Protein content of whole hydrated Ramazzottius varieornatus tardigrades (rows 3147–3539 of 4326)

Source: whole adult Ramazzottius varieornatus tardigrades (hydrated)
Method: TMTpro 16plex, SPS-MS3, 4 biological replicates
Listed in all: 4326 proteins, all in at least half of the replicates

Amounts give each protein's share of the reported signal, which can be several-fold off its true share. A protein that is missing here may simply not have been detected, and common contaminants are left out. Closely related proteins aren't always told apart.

Gene	Protein name	Amount (ppm)
RvY_10560	Aminoacyl-transfer RNA synthetases class-II family profile domain-containing protein	21
RvY_05772-1	Alpha-(1,6)-fucosyltransferase	21
RvY_02795-1	Uncharacterized protein	21
RvY_09169-1	Pericentrin/AKAP-450 centrosomal targeting domain-containing protein	21
RvY_01328-1	FAT domain-containing protein	21
RvY_17448-1	Tr-type G domain-containing protein	21
RvY_08749-1	UMP-CMP kinase	20
RvY_03856-1	Thyroglobulin type-1 domain-containing protein	20
RvY_14188-1	Uncharacterized protein	20
RvY_08936-1	Importin N-terminal domain-containing protein	20
RvY_01136-1	Protein kinase domain-containing protein	20
RvY_18281-1	GST N-terminal domain-containing protein	20
RvY_17678-1	T-complex protein 11-like protein 1	20
RvY_04994-1	DNA-directed RNA polymerase subunit beta	20
RvY_15779-1	omega-amidase	20
RvY_02632-1	Uncharacterized protein	20
RvY_12958-1	Uncharacterized protein	20
RvY_11262-1	Leucine-rich repeat-containing protein 20	20
RvY_07058	Uncharacterized protein	20
RvY_09655-1	UDP-N-acetylglucosamine transporter	20
RvY_02503-1	Cleavage stimulation factor 50 kDa subunit	20
RvY_16963-1	Ubiquitin carboxyl-terminal hydrolase	20
RvY_06098	EF-hand domain-containing protein	20
RvY_06385-1	Large ribosomal subunit protein bL9m	20
RvY_08271-1	Magnesium-dependent phosphatase-1	20
RvY_16430-1	UPAR/Ly6 domain-containing protein	20
RvY_00789-1	RCC1-like domain-containing protein	20
RvY_04234-1	Uncharacterized protein	20
RvY_15780-1	B30.2/SPRY domain-containing protein	20
RvY_01414-1	Amine oxidase domain-containing protein	20
RvY_13512-1	Cytochrome P450	20
RvY_01613-1	Major facilitator superfamily associated domain-containing protein	20
RvY_05954-1	G-protein coupled receptors family 1 profile domain-containing protein	20
RvY_06103-1	PPPDE domain-containing protein	20
RvY_17760-1	Transposase Tc1-like domain-containing protein	20
RvY_09059-1	EF-hand domain-containing protein	20
RvY_03977-1	Pseudouridine synthase I TruA alpha/beta domain-containing protein	20
RvY_17941-1	Dynactin subunit 6	20
RvY_11957-1	BRCT domain-containing protein	20
RvY_15082-1	glutaminyl-peptide cyclotransferase	20
RvY_06641-1	V-type proton ATPase subunit a	20
RvY_13968	CN hydrolase domain-containing protein	20
RvY_05306-1	Methyltransferase domain-containing protein	20
RvY_16406	dTMP kinase	20
RvY_00179-1	Uncharacterized protein	20
RvY_08657-1	Peptidase metallopeptidase domain-containing protein	20
RvY_03243	RRM domain-containing protein	20
RvY_00759-1	LRAT domain-containing protein	20
RvY_11455-1	CCR4-NOT transcription complex subunit 7	20
RvY_01212-1	Galactose-1-phosphate uridylyltransferase	20
RvY_10559-1	Alternative oxidase	20
RvY_03988-1	PWI domain-containing protein	20
RvY_18810	Mitochondrial import inner membrane translocase subunit	20
RvY_00890-0	Peptidase S1 domain-containing protein	20
RvY_10098	Uncharacterized protein	20
RvY_15648-1	SWI/SNF Subunit INI1 DNA binding domain-containing protein	20
RvY_04906-1	D domain-containing protein	20
RvY_07105	Conserved oligomeric Golgi complex subunit 7	20
RvY_09401-1	RRM domain-containing protein	20
RvY_05101-1	ZP domain-containing protein	20
RvY_07610-1	Armadillo-like helical domain-containing protein	20
RvY_12767-1	Uncharacterized protein	20
RvY_01100	Uncharacterized protein	19
RvY_10022-1	Membrane-associated protein Hem	19
RvY_11074-1	F-box domain-containing protein	19
RvY_10145-1	Uncharacterized protein	19
RvY_00328-1	EF-hand domain-containing protein	19
RvY_19290-1	Large ribosomal subunit protein uL30m	19
RvY_14054-1	THIF-type NAD/FAD binding fold domain-containing protein	19
RvY_19294-1	Amidohydrolase-related domain-containing protein	19
RvY_04597-1	Fe2OG dioxygenase domain-containing protein	19
RvY_02295-1	Sugar phosphate transporter domain-containing protein	19
RvY_17312-1	GST C-terminal domain-containing protein	19
RvY_02172	OPA3-like protein	19
RvY_06383	Uncharacterized protein	19
RvY_14402-1	Uncharacterized protein	19
RvY_09130-1	RNA polymerase II-associated factor 1 homolog	19
RvY_01903-1	Importin N-terminal domain-containing protein	19
RvY_16450-1	Uncharacterized protein	19
RvY_12848-1	DOMON domain-containing protein	19
RvY_06778-1	Tr-type G domain-containing protein	19
RvY_13695-1	SUN domain-containing protein	19
RvY_19401-1	Uncharacterized protein	19
RvY_14962-1	Chorein N-terminal domain-containing protein	19
RvY_18144-1	ENTH domain-containing protein	19
RvY_05267-1	Iron-sulfur clusters transporter ABCB7, mitochondrial	19
RvY_00736-1	Peptidase M28 domain-containing protein	19
RvY_15234-1	Small nuclear ribonucleoprotein Sm D1	19
RvY_10638-1	LysM domain-containing protein	19
RvY_06973-1	Uncharacterized protein	19
RvY_00961-1	NYN domain-containing protein	19
RvY_00194-1	WW domain-binding protein 11	19
RvY_11790-1	Uncharacterized protein	19
RvY_07029-1	Uncharacterized protein	19
RvY_07725-1	Alpha-mannosidase	19
RvY_11161	BK channel	19
RvY_13896	Retinol dehydrogenase 13	19
RvY_10742-1	U2A/phosphoprotein 32 family A C-terminal domain-containing protein	19
RvY_03938-1	GH18 domain-containing protein	19
RvY_07216-1	trimethyllysine dioxygenase	19
RvY_01314-1	TNFR-Cys domain-containing protein	19
RvY_16495-1	UDENN domain-containing protein	19
RvY_02438-1	SAHS11	19
RvY_15002-1	DRBM domain-containing protein	19
RvY_11415-1	Metalloendopeptidase	19
RvY_14109-1	Uncharacterized protein	19
RvY_19026-1	ABC-type glutathione-S-conjugate transporter	19
RvY_09650-1	Longin domain-containing protein	19
RvY_19241-1	diphthine methyl ester synthase	19
RvY_05056-1	K Homology domain-containing protein	19
RvY_01825	Anoctamin	19
RvY_05478-1	Uncharacterized protein	19
RvY_01591-1	Splicing factor U2AF subunit	19
RvY_11027-1	Uncharacterized protein	18
RvY_10675-1	Uncharacterized protein	18
RvY_19281-1	Vacuolar protein sorting-associated protein 33A	18
RvY_11878-1	Uncharacterized protein	18
RvY_13460	Uncharacterized protein	18
RvY_07650-1	Enhancer of rudimentary homolog	18
RvY_08898	DNA replication licensing factor MCM5	18
RvY_10390-1	Serine/threonine-protein kinase RIO1	18
RvY_05440	DNA mismatch repair proteins mutS family domain-containing protein	18
RvY_02688-1	Major facilitator superfamily (MFS) profile domain-containing protein	18
RvY_09321-1	arginine kinase	18
RvY_05046-1	Glycosyltransferase subfamily 4-like N-terminal domain-containing protein	18
RvY_13812-1	Myotubularin phosphatase domain-containing protein	18
RvY_05675-1	Uncharacterized protein	18
RvY_15562-1	Nitric oxide synthase-interacting protein homolog	18
RvY_14168-1	Coiled-coil domain-containing protein 22 homolog	18
RvY_15739-1	EGF-like domain-containing protein	18
RvY_10704-1	pyridoxal 5-phosphate synthase	18
RvY_09160-1	SAM domain-containing protein	18
RvY_14739	Uncharacterized protein	18
RvY_02065-1	Vacuolar protein sorting-associated protein 45	18
RvY_08537-1	sphinganine-1-phosphate aldolase	18
RvY_12534-1	Translocation protein SEC62	18
RvY_18606-1	Uncharacterized protein	18
RvY_16731	Uncharacterized protein	18
RvY_02866	GT23 domain-containing protein	18
RvY_02816-1	Uncharacterized protein	18
RvY_10677-1	Uncharacterized protein	18
RvY_06713-1	Tyrosine-protein kinase receptor	18
RvY_12701-1	Glycosyltransferase family 92 protein	18
RvY_04738-1	PRELI/MSF1 domain-containing protein	18
RvY_07426-1	Uncharacterized protein	18
RvY_07073	Uncharacterized protein	18
RvY_04008-1	Major facilitator superfamily domain-containing protein 1	18
RvY_12711	RRM domain-containing protein	18
RvY_13407	Vezatin	18
RvY_12855-1	Uncharacterized protein	18
RvY_17802-1	Sulfotransferase domain-containing protein	18
RvY_02512-1	Endonuclease/exonuclease/phosphatase domain-containing protein	18
RvY_18997-1	ZP domain-containing protein	18
RvY_10199-1	Insulin receptor substrate 1	18
RvY_08829-1	NOT2/NOT3/NOT5 C-terminal domain-containing protein	18
RvY_16994-1	Coiled-coil-helix-coiled-coil-helix domain-containing protein 7	18
RvY_06473	Ileal sodium/bile acid cotransporter	18
RvY_08826-1	Uncharacterized protein	18
RvY_14940-1	Chitin-binding type-2 domain-containing protein	18
RvY_04987-1	phosphoenolpyruvate carboxykinase (GTP)	18
RvY_13990-1	Zinc transporter ZIP14	18
RvY_18454-1	Intradiol ring-cleavage dioxygenases domain-containing protein	18
RvY_12781	F-box domain-containing protein	18
RvY_10149-1	Uncharacterized protein	18
RvY_17689-1	Small-subunit processome Utp12 domain-containing protein	18
RvY_16815-1	SCP domain-containing protein	18
RvY_16053-1	GH18 domain-containing protein	18
RvY_00938-1	Phosphoglycerate kinase	18
RvY_04794-1	Nudix hydrolase domain-containing protein	18
RvY_19270-1	Peptidase S1 domain-containing protein	18
RvY_07358-1	DM2 domain-containing protein	18
RvY_16376-1	Uncharacterized protein	18
RvY_01374-1	CARMIL C-terminal domain-containing protein	18
RvY_11448-1	GRB2	18
RvY_15404-1	FAM192A/Fyv6 N-terminal domain-containing protein	17
RvY_02182-1	Type VII secretion system protein EssD-like domain-containing protein	17
RvY_07394-1	28S ribosomal protein S2, mitochondrial	17
RvY_17473-1	Chitin-binding type-2 domain-containing protein	17
RvY_05612-1	Protein transport protein Sec61 subunit beta	17
RvY_10064-1	Pericentrin/AKAP-450 centrosomal targeting domain-containing protein	17
RvY_15555-1	Large ribosomal subunit protein mL42	17
RvY_04073	Mitochondrial glycine transporter	17
RvY_17919	Globin domain-containing protein	17
RvY_13114-1	Uncharacterized protein	17
RvY_10577-1	Uncharacterized protein	17
RvY_04599	ubiquitinyl hydrolase 1	17
RvY_11655	Beta-Casp domain-containing protein	17
RvY_05210-1	Complex I assembly factor TIMMDC1, mitochondrial	17
RvY_00715-1	FERM domain-containing protein	17
RvY_05784-1	WD repeat-containing protein 18	17
RvY_04441-1	Large ribosomal subunit protein mL40	17
RvY_15769-1	Cleavage/polyadenylation specificity factor A subunit C-terminal domain-containing protein	17
RvY_05276-1	Saposin A-type domain-containing protein	17
RvY_04930-1	Malonyl-CoA decarboxylase C-terminal domain-containing protein	17
RvY_06977-1	CBM21 domain-containing protein	17
RvY_03956-1	Glutamyl-tRNA(Gln) amidotransferase subunit A, mitochondrial	17
RvY_01617-1	Rho-GAP domain-containing protein	17
RvY_06450-1	Carbohydrate kinase FGGY N-terminal domain-containing protein	17
RvY_11912-1	Protein kinase domain-containing protein	17
RvY_01221-1	PPM-type phosphatase domain-containing protein	17
RvY_07178-1	Ectopic P granules protein 5 homolog	17
RvY_09206-1	Large ribosomal subunit protein uL23m	17
RvY_01482-1	Uncharacterized protein	17
RvY_06797-1	Neurotransmitter-gated ion-channel ligand-binding domain-containing protein	17
RvY_00914-1	Uncharacterized protein	17
RvY_12742-1	Uncharacterized protein	17
RvY_02573-1	Chitin-binding type-2 domain-containing protein	17
RvY_00943	Peptidase S1 domain-containing protein	17
RvY_11643-1	peptidylamidoglycolate lyase	17
RvY_08943	Protein RER1	17
RvY_13489-1	ATPase V1 complex subunit H C-terminal domain-containing protein	17
RvY_09065-1	Suppressor of forked domain-containing protein	17
RvY_02792	Kazal-like domain-containing protein	17
RvY_10808-1	EGF-like domain-containing protein	17
RvY_17522	Serine/threonine-protein phosphatase	17
RvY_02028-1	Carboxylesterase type B domain-containing protein	17
RvY_11483-1	Protein quiver	17
RvY_15068-1	Uncharacterized protein	17
RvY_16101-1	Lysophospholipid acyltransferase 7	17
RvY_18935-1	Transmembrane protein 50A	17
RvY_03165-1	Uncharacterized protein	17
RvY_09503-1	MOB kinase activator-like 2	17
RvY_11736-1	Uncharacterized protein	17
RvY_08606-1	Peptidase S1 domain-containing protein	17
RvY_10164-1	CHCH domain-containing protein	17
RvY_15406-1	Small ribosomal subunit protein mS23 conserved domain-containing protein	17
RvY_01468-1	Protein sleepless	17
RvY_12889-1	Nucleoporin NSP1-like C-terminal domain-containing protein	17
RvY_06279-1	P-type domain-containing protein	17
RvY_18105-1	Olfactomedin-like domain-containing protein	17
RvY_14299-1	Uncharacterized protein	17
RvY_15560-1	Uncharacterized protein	17
RvY_19154-1	Uncharacterized protein	17
RvY_18574-1	STAS domain-containing protein	17
RvY_03616	Peptidase S1 domain-containing protein	17
RvY_17206-1	Cullin family profile domain-containing protein	17
RvY_05188-1	Signal peptidase complex subunit 1	17
RvY_05613-1	3-oxo-5-alpha-steroid 4-dehydrogenase 2	17
RvY_14487-1	RNA helicase	17
RvY_04133-1	Uncharacterized protein	16
RvY_09809-1	Prefoldin subunit 6	16
RvY_10999-1	Uncharacterized protein	16
RvY_07343-1	Cytochrome P450	16
RvY_15386-1	Tetraspanin	16
RvY_13149-1	tRNA-5-taurinomethyluridine 2-sulfurtransferase	16
RvY_04898-1	WAP domain-containing protein	16
RvY_17961-1	Acid phosphatase	16
RvY_13840-1	RNA helicase	16
RvY_10075-1	Autophagy-related protein 9	16
RvY_03385	Uncharacterized protein	16
RvY_18696-1	Major facilitator superfamily (MFS) profile domain-containing protein	16
RvY_11023-1	BZIP domain-containing protein	16
RvY_13855-1	Hflx-type G domain-containing protein	16
RvY_09548-1	Nuclear RNA export factor 1	16
RvY_04044-1	EF-hand domain-containing protein	16
RvY_14951-1	Glucuronosyltransferase	16
RvY_01123-1	non-specific serine/threonine protein kinase	16
RvY_03700-1	U2A/phosphoprotein 32 family A C-terminal domain-containing protein	16
RvY_07984-1	Charged multivesicular body protein 1a	16
RvY_13944-1	Protein kinase domain-containing protein	16
RvY_06979-1	Uncharacterized protein	16
RvY_01327-1	Non-specific serine/threonine protein kinase	16
RvY_17401-1	MARVEL domain-containing protein	16
RvY_08079-1	AAA+ ATPase domain-containing protein	16
RvY_18268-1	Splicing factor 3B subunit 5	16
RvY_00563-1	Nuclear pore complex protein Nup85	16
RvY_01699-1	RRM domain-containing protein	16
RvY_10709-1	RRM domain-containing protein	16
RvY_13031-1	Mannosyltransferase	16
RvY_02340-1	ARID domain-containing protein	16
RvY_06636-1	CID domain-containing protein	16
RvY_04508-1	Uncharacterized protein	16
RvY_17711	VPS37 C-terminal domain-containing protein	16
RvY_15976-1	RNA helicase	16
RvY_01522-1	Peptidase M13 N-terminal domain-containing protein	16
RvY_11788-1	Leucine carboxyl methyltransferase 1	16
RvY_06872-1	RING-type E3 ubiquitin transferase	16
RvY_01010	Phenazine biosynthesis-like domain-containing protein	16
RvY_09513-5	CTLH domain-containing protein	16
RvY_10296-1	Phosphatase and actin regulator	16
RvY_12632	Peptidase S1 domain-containing protein	16
RvY_18873	GRIP domain-containing protein	16
RvY_05842-1	Rab-GAP TBC domain-containing protein	16
RvY_15211-1	CCHC-type domain-containing protein	16
RvY_18196-1	MH2 domain-containing protein	16
RvY_08487-1	Phosphatidylinositol-3,5-bisphosphate 3-phosphatase	16
RvY_07835-1	Chitin-binding type-2 domain-containing protein	16
RvY_09937-1	Integrin alpha third immunoglobulin-like domain-containing protein	16
RvY_02226-1	DnaJ homolog subfamily C member 2	16
RvY_13676-1	RNA helicase	16
RvY_09425-1	AB hydrolase-1 domain-containing protein	16
RvY_01284	tRNA (guanine(46)-N(7))-methyltransferase	16
RvY_10403-1	CSN8/PSMD8/EIF3K domain-containing protein	16
RvY_17094	Uncharacterized protein	16
RvY_02852-1	Moesin/ezrin/radixin homolog 1	16
RvY_14689-1	Alpha-1,3/1,6-mannosyltransferase ALG2	16
RvY_02249-1	Alpha/beta hydrolase fold-3 domain-containing protein	16
RvY_01973-1	WAP domain-containing protein	16
RvY_08902-1	porphobilinogen synthase	16
RvY_05080-1	Multifunctional methyltransferase subunit TRM112-like protein	16
RvY_16352-1	maleylacetoacetate isomerase	16
RvY_05545-1	Uncharacterized protein	16
RvY_05332-1	THAP4-like heme-binding beta-barrel domain-containing protein	16
RvY_17225-1	TSC22 domain family protein 1	16
RvY_17557	PDZ domain-containing protein	15
RvY_14590-1	Glutamyl-tRNA(Gln) amidotransferase subunit B, mitochondrial	15
RvY_12844-1	Peptidase S1 domain-containing protein	15
RvY_14180-1	2-methoxy-6-polyprenyl-1,4-benzoquinol methylase, mitochondrial	15
RvY_04850-1	Plus3 domain-containing protein	15
RvY_06575-1	ABC transporter domain-containing protein	15
RvY_07746-1	Large ribosomal subunit protein uL3m	15
RvY_09055	phospholipase A2	15
RvY_18463-1	Prefoldin subunit 2	15
RvY_12501-1	PLAT domain-containing protein	15
RvY_05581-1	Uncharacterized protein	15
RvY_12749-1	SCP domain-containing protein	15
RvY_15294-1	EGF-like domain-containing protein	15
RvY_16060-1	deoxyribose-phosphate aldolase	15
RvY_09183-1	mitogen-activated protein kinase kinase	15
RvY_15752-1	Serine/threonine-protein phosphatase PGAM5, mitochondrial	15
RvY_10354-1	Uncharacterized protein	15
RvY_16389-1	Protoporphyrinogen oxidase	15
RvY_04890	Uncharacterized protein	15
RvY_16668-1	Rab-GAP TBC domain-containing protein	15
RvY_02214-1	Pre-mRNA processing factor 4 (PRP4)-like domain-containing protein	15
RvY_11715-1	Uncharacterized protein	15
RvY_17106-1	Protein quiver	15
RvY_00294-1	AAA+ ATPase domain-containing protein	15
RvY_01621-1	E3 ubiquitin-protein ligase CHIP	15
RvY_15491-1	Alpha-amylase	15
RvY_04507-1	A to I editase domain-containing protein	15
RvY_00287-1	NIF3-like protein 1	15
RvY_14275-1	Sulfatase-modifying factor enzyme domain-containing protein	15
RvY_08769-1	Actin-related protein 2/3 complex subunit 5	15
RvY_09722-1	t-SNARE coiled-coil homology domain-containing protein	15
RvY_10962	Cytochrome P450	15
RvY_16413-1	U6 snRNA-associated Sm-like protein LSm1	15
RvY_06663-1	Carrier domain-containing protein	15
RvY_06057-1	Histone H2A	15
RvY_10004-1	RING-type domain-containing protein	15
RvY_11861-1	BHLH domain-containing protein	15
RvY_10359-1	LSM12 LSM domain-containing protein	15
RvY_08486-1	SH3 domain-containing protein	15
RvY_15818-1	AP complex mu/sigma subunit domain-containing protein	15
RvY_14687-1	phosphorylase kinase	15
RvY_12776-1	Lysosomal cobalamin transporter	15
RvY_13121-1	DUF3752 domain-containing protein	15
RvY_15891-1	DUF4604 domain-containing protein	15
RvY_00196-1	Angiotensin-converting enzyme	15
RvY_12189-1	Protein kinase domain-containing protein	15
RvY_18477-1	S-methyl-5-thioadenosine phosphorylase	15
RvY_09473-1	CUB domain-containing protein	15
RvY_10459-1	CCR4-NOT transcription complex subunit 11	15
RvY_13719-1	Tryptophan synthase beta chain-like PALP domain-containing protein	15
RvY_09636-1	Transient receptor ion channel domain-containing protein	15
RvY_16065-1	Peptidase S1 domain-containing protein	15
RvY_12691-1	Septin-type G domain-containing protein	15
RvY_14361-1	Vacuolar-sorting protein SNF8	15
RvY_02614-1	UPAR/Ly6 domain-containing protein	15
RvY_08029-1	Glutamate--cysteine ligase	15
RvY_12309	Protein kinase domain-containing protein	15
RvY_19293-1	Probable ATP-dependent RNA helicase DDX52	15
RvY_16959-1	Glutamate decarboxylase	15
RvY_17781-1	CDGSH iron-sulfur domain-containing protein 2 homologue	15
RvY_17606-1	Armadillo segment polarity protein	15
RvY_17553-1	HAT C-terminal dimerisation domain-containing protein	14
RvY_13118-1	RNA helicase	14
RvY_12964	UMA domain-containing protein	14
RvY_08735	DNA-directed RNA polymerase subunit	14
RvY_15892-1	Protein-serine/threonine kinase	14
RvY_08959-1	ABC1 atypical kinase-like domain-containing protein	14
RvY_05268-1	DNA polymerase delta subunit 2	14
RvY_12541-1	Phospholipid/glycerol acyltransferase domain-containing protein	14
RvY_17173-1	Uncharacterized protein	14
RvY_07783-1	EB domain-containing protein	14
RvY_18950-1	Translation initiation factor eIF2B subunit beta	14
RvY_01177-1	Tubulin-specific chaperone A	14
RvY_06765-1	CUB domain-containing protein	14
RvY_06425-1	Mitochondrial chaperone BCS1	14
RvY_07908-1	RWD domain-containing protein	14
RvY_10558-1	DOMON domain-containing protein	14
RvY_10168-1	J domain-containing protein	14
RvY_11038-1	Mitochondrial basic amino acids transporter	14
RvY_18400-1	Vacuolar protein sorting-associated protein 51 homolog	14
RvY_19452-1	Trehalase	14
RvY_09645-1	Tetraspanin	14
RvY_11061-1	Uncharacterized protein	14
RvY_16184-1	Uncharacterized protein	14
RvY_15623	Alcohol dehydrogenase-like C-terminal domain-containing protein	14
RvY_00605-1	Uncharacterized protein	14
RvY_04288-1	Uncharacterized protein	14
RvY_09612-1	General transcription and DNA repair factor IIH helicase/translocase subunit XPB	14
RvY_00932-1	glutathione transferase	14